# Transitional endoplasmic reticulum ATPase (VCP), Macaca mulatta

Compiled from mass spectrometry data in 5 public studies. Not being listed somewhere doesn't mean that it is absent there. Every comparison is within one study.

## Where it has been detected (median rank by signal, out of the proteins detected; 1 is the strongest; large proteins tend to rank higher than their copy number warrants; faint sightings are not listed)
cecum — rank 270 of 6500 (1 study)
hippocampus — rank 280 of 5800 (1 study)
dorsolateral prefrontal cortex — rank 150 of 1100 (1 study)
entorhinal cortex — rank 210 of 1300 (1 study)
primary visual cortex — rank 230 of 1200 (1 study)
seminal plasma — rank 350 of 1600 (1 study)

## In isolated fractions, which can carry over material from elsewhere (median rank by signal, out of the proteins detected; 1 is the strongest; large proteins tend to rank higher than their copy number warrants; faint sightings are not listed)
lens nucleus, water-insoluble fraction — rank 63 of 270 (1 study)

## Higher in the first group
gestation day 110 vs day 85 — albumin-depleted amniotic fluid from pregnant rhesus macaques — 1.7× (n=7)